# Danio rerio pcna (Proliferating cell nuclear antigen) [Q9PTP1]

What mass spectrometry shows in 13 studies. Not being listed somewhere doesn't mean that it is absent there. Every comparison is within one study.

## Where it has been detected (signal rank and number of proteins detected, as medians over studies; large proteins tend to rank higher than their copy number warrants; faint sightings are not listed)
  PAC2 cells — #160 of 6400 (1 study)
  testis — #84 of 1100 (1 study)
  endothelial cells — #120 of 2000 (1 study)
  embryo — #210 of 3800 (3 studies, 49 to 560)
  sperm — #500 of 4700 (1 study)
  larval trunk — #1100 of 5700 (1 study)
  retina — #760 of 1300 (1 study)
  larva — #1300 of 3500 (2 studies, 630 to 2000)
  atrium — #2200 of 5300 (1 study)
  liver — #2900 of 5200 (1 study)
  ventricle — #3300 of 5000 (1 study)

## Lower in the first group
  zebrafish PAC2 embryonic cell line cultured cells | day 14 (stationary phase) vs day 8 (exponential phase) | 2.2-fold (n=4)
  zebrafish PAC2 embryonic cell line cultured cells | day 28 (late stationary phase) vs day 4 (early exponential phase) | 7.6-fold (n=3)
  zebrafish PAC2 embryonic cell line cultured cells | day 18 (early stationary phase) vs day 7 (mid-exponential phase) | 5.9-fold (n=3)